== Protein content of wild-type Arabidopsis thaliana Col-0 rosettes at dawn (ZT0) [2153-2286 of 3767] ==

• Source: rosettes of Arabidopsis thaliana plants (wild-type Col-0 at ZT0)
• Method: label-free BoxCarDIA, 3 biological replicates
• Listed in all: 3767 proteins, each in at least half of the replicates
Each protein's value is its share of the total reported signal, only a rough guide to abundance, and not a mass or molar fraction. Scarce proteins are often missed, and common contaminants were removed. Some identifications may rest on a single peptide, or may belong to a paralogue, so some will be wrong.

{"Rank": 2153, "Gene name": "NSP5", "Accession": "Q93XW5", "Description": "Thiohydroximate-O-sulfate sulfur/sulfate-lyase (nitrile-forming) NSP5", "Share (ppm)": 30, "Found in": "3/3"}
{"Rank": 2154, "Gene name": "AGD8", "Accession": "Q8H100", "Description": "Probable ADP-ribosylation factor GTPase-activating protein AGD8", "Share (ppm)": 30, "Found in": "3/3"}
{"Rank": 2155, "Gene name": "ndhE", "Accession": "P26289", "Description": "NAD(P)H-quinone oxidoreductase subunit 4L, chloroplastic", "Share (ppm)": 30, "Found in": "3/3"}
{"Rank": 2156, "Gene name": "AMC4", "Accession": "O64517", "Description": "Metacaspase-4", "Share (ppm)": 30, "Found in": "3/3"}
{"Rank": 2157, "Gene name": "YKT61", "Accession": "Q9ZRD6", "Description": "VAMP-like protein YKT61", "Share (ppm)": 29, "Found in": "3/3"}
{"Rank": 2158, "Gene name": "AT1G55160", "Accession": "AT1G55160", "Description": "WAS/WASL-interacting family protein", "Share (ppm)": 29, "Found in": "3/3"}
{"Rank": 2159, "Gene name": "RIBA3", "Accession": "Q9FN89", "Description": "Monofunctional riboflavin biosynthesis protein RIBA 3, chloroplastic", "Share (ppm)": 29, "Found in": "3/3"}
{"Rank": 2160, "Gene name": "At2g02590", "Accession": "AT2G02590", "Description": "small multi-drug export protein", "Share (ppm)": 29, "Found in": "3/3"}
{"Rank": 2161, "Gene name": "ADF4", "Accession": "Q9ZSK3", "Description": "Actin-depolymerizing factor 4", "Share (ppm)": 29, "Found in": "3/3"}
{"Rank": 2162, "Gene name": "At2g27730", "Accession": "Q9ZUX4", "Description": "Uncharacterized protein At2g27730, mitochondrial", "Share (ppm)": 29, "Found in": "3/3"}
{"Rank": 2163, "Gene name": "BAM2", "Accession": "O65258", "Description": "Beta-amylase 2, chloroplastic", "Share (ppm)": 29, "Found in": "3/3"}
{"Rank": 2164, "Gene name": "UCH2", "Accession": "O04482", "Description": "Ubiquitin carboxyl-terminal hydrolase 2", "Share (ppm)": 29, "Found in": "3/3"}
{"Rank": 2165, "Gene name": "LACS1", "Accession": "O22898", "Description": "Long chain acyl-CoA synthetase 1", "Share (ppm)": 29, "Found in": "3/3"}
{"Rank": 2166, "Gene name": "At1g16790", "Accession": "AT1G16790", "Description": "ribosomal protein-like protein", "Share (ppm)": 29, "Found in": "3/3"}
{"Rank": 2167, "Gene name": "LHCA5", "Accession": "Q9C639", "Description": "Photosystem I chlorophyll a/b-binding protein 5, chloroplastic", "Share (ppm)": 29, "Found in": "3/3"}
{"Rank": 2168, "Gene name": "AT1G65540.1", "Accession": "AT1G65540.1", "Description": "LETM1-like protein", "Share (ppm)": 29, "Found in": "3/3"}
{"Rank": 2169, "Gene name": "TAT", "Accession": "Q9LVY1", "Description": "Tyrosine aminotransferase", "Share (ppm)": 29, "Found in": "3/3"}
{"Rank": 2170, "Gene name": "RGTB1", "Accession": "Q84J75", "Description": "Geranylgeranyl transferase type-2 subunit beta 1", "Share (ppm)": 29, "Found in": "3/3"}
{"Rank": 2171, "Gene name": "AT1G71920.1", "Accession": "AT1G71920.1", "Description": "HISTIDINE BIOSYNTHESIS 6B", "Share (ppm)": 29, "Found in": "3/3"}
{"Rank": 2172, "Gene name": "RPL9D", "Accession": "Q9SZX9", "Description": "Large ribosomal subunit protein uL6x", "Share (ppm)": 29, "Found in": "3/3"}
{"Rank": 2173, "Gene name": "RANBP1C", "Accession": "P92985", "Description": "Ran-binding protein 1 homolog c", "Share (ppm)": 29, "Found in": "3/3"}
{"Rank": 2174, "Gene name": "EMB1796", "Accession": "Q9M3A8", "Description": "Pentatricopeptide repeat-containing protein At3g49240, mitochondrial", "Share (ppm)": 29, "Found in": "3/3"}
{"Rank": 2175, "Gene name": "BPA1", "Accession": "Q9LFD5", "Description": "Binding partner of ACD11 1", "Share (ppm)": 29, "Found in": "3/3"}
{"Rank": 2176, "Gene name": "MBF1A/MBF1B", "Accession": "Q9SJI8", "Description": "Multiprotein-bridging factor 1a", "Share (ppm)": 29, "Found in": "3/3"}
{"Rank": 2177, "Gene name": "YLMG1-1", "Accession": "Q9SRS3", "Description": "YlmG homolog protein 1-1, chloroplastic", "Share (ppm)": 29, "Found in": "3/3"}
{"Rank": 2178, "Gene name": "GRXS17", "Accession": "Q9ZPH2", "Description": "Monothiol glutaredoxin-S17", "Share (ppm)": 29, "Found in": "3/3"}
{"Rank": 2179, "Gene name": "SBE2.2", "Accession": "Q9LZS3", "Description": "1,4-alpha-glucan-branching enzyme 2-2, chloroplastic/amyloplastic", "Share (ppm)": 29, "Found in": "3/3"}
{"Rank": 2180, "Gene name": "At5g16930", "Accession": "AT5G16930", "Description": "AAA-type ATPase family protein", "Share (ppm)": 29, "Found in": "3/3"}
{"Rank": 2181, "Gene name": "At1g54220", "Accession": "Q5M729", "Description": "Dihydrolipoyllysine-residue acetyltransferase component 3 of pyruvate dehydrogenase complex, mitochondrial", "Share (ppm)": 29, "Found in": "3/3"}
{"Rank": 2182, "Gene name": "PERK10", "Accession": "Q9C660", "Description": "Proline-rich receptor-like protein kinase PERK10", "Share (ppm)": 29, "Found in": "3/3"}
{"Rank": 2183, "Gene name": "RPL31A/RPL31B/RPL31C", "Accession": "Q9SLL7", "Description": "Large ribosomal subunit protein eL31z", "Share (ppm)": 29, "Found in": "3/3"}
{"Rank": 2184, "Gene name": "PYRD", "Accession": "Q8GWP5", "Description": "Riboflavin biosynthesis protein PYRD, chloroplastic", "Share (ppm)": 29, "Found in": "3/3"}
{"Rank": 2185, "Gene name": "PTP1", "Accession": "O82656", "Description": "Protein-tyrosine-phosphatase PTP1", "Share (ppm)": 29, "Found in": "3/3"}
{"Rank": 2186, "Gene name": "At1g02475", "Accession": "AT1G02475", "Description": "Polyketide cyclase/dehydrase and lipid transport superfamily protein", "Share (ppm)": 29, "Found in": "3/3"}
{"Rank": 2187, "Gene name": "NCL", "Accession": "Q8L636", "Description": "Sodium/calcium exchanger NCL", "Share (ppm)": 29, "Found in": "3/3"}
{"Rank": 2188, "Gene name": "LPAT2", "Accession": "Q8LG50", "Description": "1-acyl-sn-glycerol-3-phosphate acyltransferase 2", "Share (ppm)": 28, "Found in": "3/3"}
{"Rank": 2189, "Gene name": "At3g28270", "Accession": "Q9LHD9", "Description": "UPF0496 protein At3g28270", "Share (ppm)": 28, "Found in": "3/3"}
{"Rank": 2190, "Gene name": "GPX6", "Accession": "O48646", "Description": "Probable phospholipid hydroperoxide glutathione peroxidase 6, mitochondrial", "Share (ppm)": 28, "Found in": "3/3"}
{"Rank": 2191, "Gene name": "PTAC6", "Accession": "Q9XI19", "Description": "PLASTID TRANSCRIPTIONALLY ACTIVE protein 6, chloroplastic", "Share (ppm)": 28, "Found in": "3/3"}
{"Rank": 2192, "Gene name": "RPL26A", "Accession": "P51414", "Description": "Large ribosomal subunit protein uL24z", "Share (ppm)": 28, "Found in": "3/3"}
{"Rank": 2193, "Gene name": "SCPL35", "Accession": "Q9LEY1", "Description": "Serine carboxypeptidase-like 35", "Share (ppm)": 28, "Found in": "3/3"}
{"Rank": 2194, "Gene name": "ndhD", "Accession": "P26288", "Description": "NAD(P)H-quinone oxidoreductase chain 4, chloroplastic", "Share (ppm)": 28, "Found in": "3/3"}
{"Rank": 2195, "Gene name": "DAPB3", "Accession": "Q9FJ82", "Description": "Dihydrodipicolinate reductase-like protein CRR1, chloroplastic", "Share (ppm)": 28, "Found in": "3/3"}
{"Rank": 2196, "Gene name": "AT3G53470", "Accession": "AT3G53470", "Description": "2%2C3-bisphosphoglycerate-independent phosphoglycerate mutase", "Share (ppm)": 28, "Found in": "3/3"}
{"Rank": 2197, "Gene name": "SRK2A/SRK2B", "Accession": "P43291", "Description": "Serine/threonine-protein kinase SRK2A", "Share (ppm)": 28, "Found in": "3/3"}
{"Rank": 2198, "Gene name": "PAP10", "Accession": "Q8W4F1", "Description": "Probable plastid-lipid-associated protein 10, chloroplastic", "Share (ppm)": 28, "Found in": "3/3"}
{"Rank": 2199, "Gene name": "CCR1", "Accession": "Q9S9N9", "Description": "Cinnamoyl-CoA reductase 1", "Share (ppm)": 28, "Found in": "3/3"}
{"Rank": 2200, "Gene name": "CYP21-4", "Accession": "Q9C835", "Description": "Peptidyl-prolyl cis-trans isomerase CYP21-4", "Share (ppm)": 28, "Found in": "3/3"}
{"Rank": 2201, "Gene name": "GRF8", "Accession": "P48348", "Description": "14-3-3-like protein G-BOX factor 14 kappa", "Share (ppm)": 28, "Found in": "3/3"}
{"Rank": 2202, "Gene name": "CHI1", "Accession": "P41088", "Description": "Chalcone--flavanone isomerase 1", "Share (ppm)": 28, "Found in": "3/3"}
{"Rank": 2203, "Gene name": "At1g72170", "Accession": "AT1G72170", "Description": "MICOS complex subunit%2C putative (DUF543)", "Share (ppm)": 28, "Found in": "3/3"}
{"Rank": 2204, "Gene name": "At2g25830", "Accession": "O82314", "Description": "Probable transcriptional regulatory protein At2g25830", "Share (ppm)": 28, "Found in": "3/3"}
{"Rank": 2205, "Gene name": "AT4G10060.1", "Accession": "AT4G10060.1", "Description": "Beta-glucosidase%2C GBA2 type family protein", "Share (ppm)": 28, "Found in": "3/3"}
{"Rank": 2206, "Gene name": "At2g05830", "Accession": "Q9ZUG4", "Description": "Methylthioribose-1-phosphate isomerase", "Share (ppm)": 28, "Found in": "3/3"}
{"Rank": 2207, "Gene name": "PEX11E", "Accession": "Q84JW1", "Description": "Peroxisomal membrane protein 11E", "Share (ppm)": 27, "Found in": "3/3"}
{"Rank": 2208, "Gene name": "CYB561A", "Accession": "Q8L856", "Description": "Transmembrane ascorbate ferrireductase 1", "Share (ppm)": 27, "Found in": "3/3"}
{"Rank": 2209, "Gene name": "RPS26C", "Accession": "Q9LYK9", "Description": "Small ribosomal subunit protein eS26x", "Share (ppm)": 27, "Found in": "3/3"}
{"Rank": 2210, "Gene name": "RFS5", "Accession": "Q9FND9", "Description": "Probable galactinol--sucrose galactosyltransferase 5", "Share (ppm)": 27, "Found in": "3/3"}
{"Rank": 2211, "Gene name": "SBT4.1", "Accession": "F4IG09", "Description": "Subtilisin-like protease SBT4.1", "Share (ppm)": 27, "Found in": "3/3"}
{"Rank": 2212, "Gene name": "SDR", "Accession": "Q9ZW19", "Description": "Tropinone reductase homolog At2g29360", "Share (ppm)": 27, "Found in": "3/3"}
{"Rank": 2213, "Gene name": "At1g43190", "Accession": "Q6ICX4", "Description": "Polypyrimidine tract-binding protein homolog 3", "Share (ppm)": 27, "Found in": "3/3"}
{"Rank": 2214, "Gene name": "KDSB", "Accession": "Q9C920", "Description": "3-deoxy-manno-octulosonate cytidylyltransferase, mitochondrial", "Share (ppm)": 27, "Found in": "3/3"}
{"Rank": 2215, "Gene name": "HISN2", "Accession": "O82768", "Description": "Histidine biosynthesis bifunctional protein hisIE, chloroplastic", "Share (ppm)": 27, "Found in": "3/3"}
{"Rank": 2216, "Gene name": "CPK3", "Accession": "Q42479", "Description": "Calcium-dependent protein kinase 3", "Share (ppm)": 27, "Found in": "3/3"}
{"Rank": 2217, "Gene name": "At2g33220", "Accession": "O49313", "Description": "NADH dehydrogenase [ubiquinone] 1 alpha subcomplex subunit 13-B", "Share (ppm)": 27, "Found in": "3/3"}
{"Rank": 2218, "Gene name": "At5g59870", "Accession": "Q9FJE8", "Description": "Probable histone H2A.7", "Share (ppm)": 27, "Found in": "3/3"}
{"Rank": 2219, "Gene name": "At3g49470", "Accession": "Q94JX9", "Description": "Nascent polypeptide-associated complex subunit alpha-like protein 2", "Share (ppm)": 27, "Found in": "3/3"}
{"Rank": 2220, "Gene name": "ILL4", "Accession": "O04373", "Description": "IAA-amino acid hydrolase ILR1-like 4", "Share (ppm)": 27, "Found in": "3/3"}
{"Rank": 2221, "Gene name": "P67", "Accession": "Q8GWE0", "Description": "Pentatricopeptide repeat-containing protein At4g16390, chloroplastic", "Share (ppm)": 27, "Found in": "3/3"}
{"Rank": 2222, "Gene name": "At1g63610", "Accession": "AT1G63610", "Description": "Uncharacterized protein", "Share (ppm)": 27, "Found in": "3/3"}
{"Rank": 2223, "Gene name": "MENB", "Accession": "Q8GYN9", "Description": "1,4-dihydroxy-2-naphthoyl-CoA synthase, peroxisomal", "Share (ppm)": 27, "Found in": "3/3"}
{"Rank": 2224, "Gene name": "PLGG1", "Accession": "Q9FVQ4", "Description": "Plastidal glycolate/glycerate translocator 1, chloroplastic", "Share (ppm)": 27, "Found in": "3/3"}
{"Rank": 2225, "Gene name": "PIP1.4", "Accession": "Q39196", "Description": "Probable aquaporin PIP1-4", "Share (ppm)": 27, "Found in": "3/3"}
{"Rank": 2226, "Gene name": "RPS26A", "Accession": "P49206", "Description": "Small ribosomal subunit protein eS26y", "Share (ppm)": 27, "Found in": "3/3"}
{"Rank": 2227, "Gene name": "AT1G65270", "Accession": "AT1G65270", "Description": "ER membrane protein complex subunit-like protein", "Share (ppm)": 26, "Found in": "3/3"}
{"Rank": 2228, "Gene name": "At5g45170", "Accession": "AT5G45170", "Description": "Haloacid dehalogenase-like hydrolase (HAD) superfamily protein", "Share (ppm)": 26, "Found in": "3/3"}
{"Rank": 2229, "Gene name": "PKP3", "Accession": "Q93Z53", "Description": "Plastidial pyruvate kinase 3, chloroplastic", "Share (ppm)": 26, "Found in": "3/3"}
{"Rank": 2230, "Gene name": "OXP1", "Accession": "Q9FIZ7", "Description": "5-oxoprolinase 1", "Share (ppm)": 26, "Found in": "3/3"}
{"Rank": 2231, "Gene name": "At4g24320", "Accession": "AT4G24320", "Description": "Ubiquitin carboxyl-terminal hydrolase family protein", "Share (ppm)": 26, "Found in": "3/3"}
{"Rank": 2232, "Gene name": "CPFTSY", "Accession": "O80842", "Description": "Cell division protein FtsY homolog, chloroplastic", "Share (ppm)": 26, "Found in": "3/3"}
{"Rank": 2233, "Gene name": "HPCA1", "Accession": "Q8GZ99", "Description": "Leucine-rich repeat receptor protein kinase HPCA1", "Share (ppm)": 26, "Found in": "3/3"}
{"Rank": 2234, "Gene name": "At5g11810", "Accession": "AT5G11810", "Description": "rhomboid family protein", "Share (ppm)": 26, "Found in": "3/3"}
{"Rank": 2235, "Gene name": "NCA1", "Accession": "Q9M2V1", "Description": "Protein NCA1", "Share (ppm)": 26, "Found in": "3/3"}
{"Rank": 2236, "Gene name": "RPS15D", "Accession": "Q9FY64", "Description": "Small ribosomal subunit protein uS19x", "Share (ppm)": 26, "Found in": "3/3"}
{"Rank": 2237, "Gene name": "PER30", "Accession": "Q9LSY7", "Description": "Peroxidase 30", "Share (ppm)": 26, "Found in": "3/3"}
{"Rank": 2238, "Gene name": "SNX1", "Accession": "Q9FG38", "Description": "Sorting nexin 1", "Share (ppm)": 26, "Found in": "3/3"}
{"Rank": 2239, "Gene name": "At2g44230", "Accession": "AT2G44230", "Description": "At2g44230/F4I1.4", "Share (ppm)": 26, "Found in": "3/3"}
{"Rank": 2240, "Gene name": "At1g23100", "Accession": "AT1G23100", "Description": "GroES-like family protein", "Share (ppm)": 26, "Found in": "3/3"}
{"Rank": 2241, "Gene name": "PRP4", "Accession": "Q9T0I5", "Description": "Proline-rich protein 4", "Share (ppm)": 26, "Found in": "3/3"}
{"Rank": 2242, "Gene name": "At1g33610", "Accession": "AT1G33610", "Description": "Leucine-rich repeat (LRR) family protein", "Share (ppm)": 26, "Found in": "3/3"}
{"Rank": 2243, "Gene name": "AT1G35420", "Accession": "AT1G35420", "Description": "alpha/beta-Hydrolases superfamily protein", "Share (ppm)": 26, "Found in": "3/3"}
{"Rank": 2244, "Gene name": "OTU2", "Accession": "Q9LPT6", "Description": "OVARIAN TUMOR DOMAIN-containing deubiquitinating enzyme 2", "Share (ppm)": 26, "Found in": "3/3"}
{"Rank": 2245, "Gene name": "At1g71950", "Accession": "AT1G71950", "Description": "Proteinase inhibitor%2C propeptide", "Share (ppm)": 26, "Found in": "3/3"}
{"Rank": 2246, "Gene name": "SCPL24", "Accession": "Q9M099", "Description": "Serine carboxypeptidase 24", "Share (ppm)": 26, "Found in": "3/3"}
{"Rank": 2247, "Gene name": "GSTF7", "Accession": "Q9SRY5", "Description": "Glutathione S-transferase F7", "Share (ppm)": 26, "Found in": "3/3"}
{"Rank": 2248, "Gene name": "RHIP1", "Accession": "Q84K90", "Description": "RGS1-HXK1-interacting protein 1", "Share (ppm)": 26, "Found in": "3/3"}
{"Rank": 2249, "Gene name": "CRK10", "Accession": "Q8GYA4", "Description": "Cysteine-rich receptor-like protein kinase 10", "Share (ppm)": 26, "Found in": "3/3"}
{"Rank": 2250, "Gene name": "GAE6", "Accession": "Q9LIS3", "Description": "UDP-glucuronate 4-epimerase 6", "Share (ppm)": 26, "Found in": "3/3"}
{"Rank": 2251, "Gene name": "HIR2", "Accession": "Q9CAR7", "Description": "Hypersensitive-induced response protein 2", "Share (ppm)": 26, "Found in": "3/3"}
{"Rank": 2252, "Gene name": "RCE1", "Accession": "Q9SDY5", "Description": "NEDD8-conjugating enzyme Ubc12", "Share (ppm)": 26, "Found in": "2/3"}
{"Rank": 2253, "Gene name": "SOT16", "Accession": "Q9C9D0", "Description": "Cytosolic sulfotransferase 16", "Share (ppm)": 26, "Found in": "3/3"}
{"Rank": 2254, "Gene name": "At1g70570", "Accession": "AT1G70570", "Description": "anthranilate phosphoribosyltransferase", "Share (ppm)": 26, "Found in": "3/3"}
{"Rank": 2255, "Gene name": "4CL1", "Accession": "Q42524", "Description": "4-coumarate--CoA ligase 1", "Share (ppm)": 25, "Found in": "3/3"}
{"Rank": 2256, "Gene name": "RBG6", "Accession": "Q9FZ84", "Description": "Small ribosomal subunit protein mS86", "Share (ppm)": 25, "Found in": "3/3"}
{"Rank": 2257, "Gene name": "ABCB28", "Accession": "Q8LPQ6", "Description": "ABC transporter B family member 28", "Share (ppm)": 25, "Found in": "3/3"}
{"Rank": 2258, "Gene name": "RH26/RH25/RH31", "Accession": "Q9FNM7", "Description": "DEAD-box ATP-dependent RNA helicase 26", "Share (ppm)": 25, "Found in": "3/3"}
{"Rank": 2259, "Gene name": "AT3G28460", "Accession": "AT3G28460", "Description": "methyltransferase", "Share (ppm)": 25, "Found in": "3/3"}
{"Rank": 2260, "Gene name": "MRL1", "Accession": "Q0WLC6", "Description": "Pentatricopeptide repeat-containing protein MRL1, chloroplastic", "Share (ppm)": 25, "Found in": "3/3"}
{"Rank": 2261, "Gene name": "At4g32285", "Accession": "Q8S9J8", "Description": "Probable clathrin assembly protein At4g32285", "Share (ppm)": 25, "Found in": "3/3"}
{"Rank": 2262, "Gene name": "PRS5", "Accession": "O64888", "Description": "Ribose-phosphate pyrophosphokinase 5, chloroplastic", "Share (ppm)": 25, "Found in": "3/3"}
{"Rank": 2263, "Gene name": "At4g15545", "Accession": "Q93W28", "Description": "Uncharacterized protein At4g15545", "Share (ppm)": 25, "Found in": "3/3"}
{"Rank": 2264, "Gene name": "PRS1", "Accession": "Q42581", "Description": "Ribose-phosphate pyrophosphokinase 1, chloroplastic", "Share (ppm)": 25, "Found in": "3/3"}
{"Rank": 2265, "Gene name": "KEA2", "Accession": "O65272", "Description": "K(+) efflux antiporter 2, chloroplastic", "Share (ppm)": 25, "Found in": "3/3"}
{"Rank": 2266, "Gene name": "AT3G12050", "Accession": "AT3G12050", "Description": "Aha1 domain-containing protein", "Share (ppm)": 25, "Found in": "3/3"}
{"Rank": 2267, "Gene name": "RPN13", "Accession": "O48726", "Description": "26S proteasome regulatory subunit RPN13", "Share (ppm)": 25, "Found in": "3/3"}
{"Rank": 2268, "Gene name": "OVA9", "Accession": "Q8W4F3", "Description": "Glutamine--tRNA ligase, cytoplasmic", "Share (ppm)": 25, "Found in": "3/3"}
{"Rank": 2269, "Gene name": "GYRA", "Accession": "Q9CAF6", "Description": "DNA gyrase subunit A, chloroplastic/mitochondrial", "Share (ppm)": 25, "Found in": "3/3"}
{"Rank": 2270, "Gene name": "VDAC4", "Accession": "Q9FKM2", "Description": "Mitochondrial outer membrane protein porin 4", "Share (ppm)": 25, "Found in": "3/3"}
{"Rank": 2271, "Gene name": "At4g13780", "Accession": "Q9SVN5", "Description": "Methionine--tRNA ligase, cytoplasmic", "Share (ppm)": 25, "Found in": "3/3"}
{"Rank": 2272, "Gene name": "AT1G50380", "Accession": "AT1G50380", "Description": "Prolyl oligopeptidase family protein", "Share (ppm)": 25, "Found in": "3/3"}
{"Rank": 2273, "Gene name": "AIG2LB", "Accession": "Q9FIX1", "Description": "AIG2-like protein B", "Share (ppm)": 25, "Found in": "3/3"}
{"Rank": 2274, "Gene name": "PRA1B1", "Accession": "Q9LYN0", "Description": "PRA1 family protein B1", "Share (ppm)": 25, "Found in": "3/3"}
{"Rank": 2275, "Gene name": "ABC1K8", "Accession": "Q93Y08", "Description": "Protein ACTIVITY OF BC1 COMPLEX KINASE 8, chloroplastic", "Share (ppm)": 25, "Found in": "3/3"}
{"Rank": 2276, "Gene name": "COR15B", "Accession": "Q9SIN5", "Description": "Protein COLD-REGULATED 15B, chloroplastic", "Share (ppm)": 25, "Found in": "3/3"}
{"Rank": 2277, "Gene name": "At4g31140", "Accession": "Q9M088", "Description": "Glucan endo-1,3-beta-glucosidase 5", "Share (ppm)": 25, "Found in": "3/3"}
{"Rank": 2278, "Gene name": "At2g37500", "Accession": "Q9ZUR7", "Description": "Arginine biosynthesis bifunctional protein ArgJ, chloroplastic", "Share (ppm)": 25, "Found in": "3/3"}
{"Rank": 2279, "Gene name": "OST1A", "Accession": "Q9SFX3", "Description": "Dolichyl-diphosphooligosaccharide--protein glycosyltransferase subunit 1A", "Share (ppm)": 25, "Found in": "3/3"}
{"Rank": 2280, "Gene name": "AT5G57860.1", "Accession": "AT5G57860.1", "Description": "Ubiquitin-like superfamily protein", "Share (ppm)": 25, "Found in": "3/3"}
{"Rank": 2281, "Gene name": "At2g20490", "Accession": "Q93XX8", "Description": "H/ACA ribonucleoprotein complex subunit 3-like protein", "Share (ppm)": 25, "Found in": "3/3"}
{"Rank": 2282, "Gene name": "CBSX1", "Accession": "O23193", "Description": "CBS domain-containing protein CBSX1, chloroplastic", "Share (ppm)": 25, "Found in": "3/3"}
{"Rank": 2283, "Gene name": "PMI1", "Accession": "Q9C8E6", "Description": "Protein PLASTID MOVEMENT IMPAIRED 1", "Share (ppm)": 25, "Found in": "3/3"}
{"Rank": 2284, "Gene name": "At1g03400", "Accession": "Q94A78", "Description": "1-aminocyclopropane-1-carboxylate oxidase homolog 4", "Share (ppm)": 25, "Found in": "3/3"}
{"Rank": 2285, "Gene name": "AT4G36530", "Accession": "AT4G36530", "Description": "alpha/beta-Hydrolases superfamily protein", "Share (ppm)": 25, "Found in": "3/3"}
{"Rank": 2286, "Gene name": "PMRT15", "Accession": "Q8GWT4", "Description": "Protein arginine N-methyltransferase 1.5", "Share (ppm)": 25, "Found in": "3/3"}